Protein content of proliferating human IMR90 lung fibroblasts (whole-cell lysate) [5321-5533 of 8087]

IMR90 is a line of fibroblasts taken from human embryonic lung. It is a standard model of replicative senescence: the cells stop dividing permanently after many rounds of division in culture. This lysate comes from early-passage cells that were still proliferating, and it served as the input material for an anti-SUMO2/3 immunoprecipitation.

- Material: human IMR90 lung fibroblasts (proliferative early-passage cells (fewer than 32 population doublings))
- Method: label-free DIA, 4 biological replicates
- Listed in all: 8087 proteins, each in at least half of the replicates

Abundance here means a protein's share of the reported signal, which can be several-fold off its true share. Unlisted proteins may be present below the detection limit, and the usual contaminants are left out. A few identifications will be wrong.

5321. PRMT7  5.9 ppm
5322. RBBP6  5.9 ppm
5323. ZFAND6  5.9 ppm
5324. GEMIN8  5.9 ppm
5325. EED  5.9 ppm
5326. RNF123  5.9 ppm
5327. ZFTRAF1  5.9 ppm
5328. DOCK11  5.9 ppm
5329. MAX  5.9 ppm
5330. ABCB10  5.9 ppm
5331. SCARF2  5.9 ppm
5332. NGLY1  5.8 ppm
5333. SMIM7  5.8 ppm
5334. ARHGAP23  5.8 ppm
5335. ERMP1  5.8 ppm
5336. ADAM19  5.8 ppm
5337. LMBR1  5.8 ppm
5338. KIF20A  5.8 ppm
5339. PRPF38A  5.8 ppm
5340. RFX1  5.8 ppm
5341. SEMA4C  5.8 ppm
5342. PNPLA2  5.8 ppm
5343. DMAP1  5.8 ppm
5344. SETX  5.8 ppm
5345. FSD1  5.8 ppm
5346. ERCC1  5.8 ppm
5347. PSMG3  5.8 ppm
5348. HEATR6  5.7 ppm
5349. COLGALT2  5.7 ppm
5350. MGMT  5.7 ppm
5351. MAN1A1  5.7 ppm
5352. APCDD1L  5.7 ppm
5353. SCN9A  5.7 ppm
5354. WDR48  5.7 ppm
5355. FRRS1  5.7 ppm
5356. SUOX  5.7 ppm
5357. SNX19  5.7 ppm
5358. ADA  5.7 ppm
5359. GPATCH4  5.7 ppm
5360. MSI2  5.7 ppm
5361. UIMC1  5.7 ppm
5362. SPON2  5.7 ppm
5363. PEX1  5.7 ppm
5364. POLR1F  5.7 ppm
5365. PECR  5.7 ppm, detected in 3 of 4
5366. POLR1B  5.7 ppm
5367. RBMX2  5.7 ppm
5368. COX7A2L  5.7 ppm
5369. FAM162B  5.7 ppm
5370. RPUSD2  5.7 ppm
5371. ENTPD6  5.7 ppm
5372. LSAMP  5.7 ppm
5373. INTS10  5.7 ppm
5374. RCBTB1  5.7 ppm
5375. VMA12  5.6 ppm
5376. C1orf174  5.6 ppm
5377. NT5C3B  5.6 ppm
5378. C8orf82  5.6 ppm
5379. SPAST  5.6 ppm
5380. CROT  5.6 ppm
5381. IFT70A  5.6 ppm
5382. SLC7A6OS  5.6 ppm
5383. MMAB  5.6 ppm
5384. ZNF703  5.6 ppm
5385. ARL6IP4  5.6 ppm
5386. MAF1  5.6 ppm
5387. DDHD1  5.6 ppm
5388. CCDC137  5.6 ppm
5389. ZNF346  5.6 ppm
5390. ELP5  5.6 ppm
5391. EPB41  5.6 ppm
5392. ZDHHC18  5.6 ppm
5393. GPATCH8  5.6 ppm
5394. MIA2  5.6 ppm
5395. MIER1  5.6 ppm
5396. GORAB  5.5 ppm
5397. SLU7  5.5 ppm
5398. TGFB1  5.5 ppm
5399. THNSL1  5.5 ppm
5400. SUFU  5.5 ppm
5401. CSNK1G1  5.5 ppm
5402. TTPAL  5.5 ppm
5403. PEX16  5.5 ppm
5404. AAR2  5.5 ppm
5405. STX16  5.5 ppm
5406. CHML  5.5 ppm
5407. MGAT5  5.5 ppm
5408. KBTBD2  5.5 ppm
5409. TEX30  5.5 ppm
5410. FBXO6  5.5 ppm
5411. TYK2  5.5 ppm
5412. BAG5  5.5 ppm
5413. LZTFL1  5.5 ppm
5414. BAIAP2L1  5.5 ppm
5415. FAM3A  5.5 ppm
5416. CSNK1D  5.5 ppm
5417. TRUB2  5.5 ppm
5418. COMMD5  5.5 ppm
5419. CDH13  5.5 ppm
5420. EYA3  5.4 ppm
5421. DNAJC25  5.4 ppm
5422. TTC39C  5.4 ppm
5423. TAMM41  5.4 ppm
5424. IFT122  5.4 ppm
5425. ADARB1  5.4 ppm
5426. DCAF16  5.4 ppm
5427. PARVB  5.4 ppm
5428. DCAF5  5.4 ppm
5429. IFRD2  5.4 ppm
5430. TLE5  5.4 ppm
5431. CUEDC2  5.4 ppm
5432. CIAO2A  5.4 ppm
5433. PARG  5.4 ppm
5434. CCDC71L  5.4 ppm
5435. ARHGEF11  5.4 ppm
5436. TTF2  5.4 ppm
5437. MBTPS2  5.4 ppm
5438. REXO1  5.4 ppm
5439. MLLT11  5.3 ppm
5440. CARNMT1  5.3 ppm
5441. SGMS1  5.3 ppm
5442. RHOC  5.3 ppm
5443. THEM6  5.3 ppm
5444. ETV6  5.3 ppm
5445. ADCY3  5.3 ppm
5446. RAPGEF1  5.3 ppm
5447. RGS19  5.3 ppm
5448. SNTB1  5.3 ppm
5449. DAG1  5.3 ppm
5450. POC1A  5.3 ppm, detected in 3 of 4
5451. CHEK1  5.3 ppm
5452. RBM45  5.2 ppm
5453. MTCL2  5.2 ppm
5454. PAXBP1  5.2 ppm
5455. RNASEH2C  5.2 ppm
5456. WBP4  5.2 ppm
5457. TMEM127  5.2 ppm
5458. TIMELESS  5.2 ppm
5459. GTF2H1  5.2 ppm
5460. ITPR2  5.2 ppm
5461. TMEM160  5.2 ppm
5462. TACC2  5.2 ppm
5463. DNAJC16  5.2 ppm
5464. ZNF280C  5.2 ppm
5465. GEMIN2  5.2 ppm
5466. PHAF1  5.2 ppm
5467. PPP1R13L  5.2 ppm
5468. SKP2  5.2 ppm
5469. EFEMP2  5.2 ppm
5470. BLTP3B  5.2 ppm
5471. MICALL2  5.2 ppm
5472. MTA3  5.2 ppm
5473. MOCS2  5.2 ppm
5474. PLCD3  5.2 ppm
5475. CNBP  5.1 ppm
5476. UNC13B  5.1 ppm
5477. MLLT1  5.1 ppm
5478. PGAP6  5.1 ppm
5479. SCLY  5.1 ppm
5480. IFIT1  5.1 ppm
5481. DPYSL4  5.1 ppm
5482. MCAT  5.1 ppm
5483. MCL1  5.1 ppm
5484. VEZT  5.1 ppm
5485. BRD2  5.1 ppm
5486. BDKRB1  5.1 ppm
5487. MBD3  5.1 ppm
5488. ARSK  5.1 ppm
5489. CTBS  5.1 ppm
5490. TANGO6  5.1 ppm
5491. TSEN54  5.1 ppm
5492. SELENOK  5.1 ppm
5493. USP22  5.1 ppm
5494. TRMT61A  5.1 ppm
5495. POMK  5.1 ppm
5496. TSPAN6  5.1 ppm
5497. RBCK1  5 ppm
5498. TP53I11  5 ppm
5499. ZNG1B/ZNG1A  5 ppm
5500. LYRM4  5 ppm
5501. MIB1  5 ppm
5502. FUNDC2  5 ppm
5503. PRPF18  5 ppm
5504. PRXL2A  5 ppm
5505. RPS6KA1  5 ppm
5506. IBA57  5 ppm
5507. TGFBR1  5 ppm
5508. LRRC41  5 ppm
5509. ZKSCAN8  5 ppm
5510. S100A4  5 ppm
5511. OXR1  5 ppm
5512. PCNT  5 ppm
5513. RWDD2B  5 ppm
5514. KIF13B  5 ppm
5515. LIFR  5 ppm
5516. TAP1  5 ppm
5517. URB2  5 ppm
5518. BST1  5 ppm
5519. ARHGDIB  4.9 ppm
5520. UVRAG  4.9 ppm
5521. PRKRIP1  4.9 ppm
5522. GUSB  4.9 ppm
5523. FMNL2  4.9 ppm
5524. PHF20L1  4.9 ppm
5525. PLEKHA2  4.9 ppm
5526. KDM6A  4.9 ppm
5527. RAB4B  4.9 ppm
5528. BCAS3  4.9 ppm
5529. SPINDOC  4.9 ppm
5530. ZFYVE1  4.9 ppm
5531. OCC1  4.9 ppm
5532. NCK2  4.9 ppm
5533. PLIN2  4.9 ppm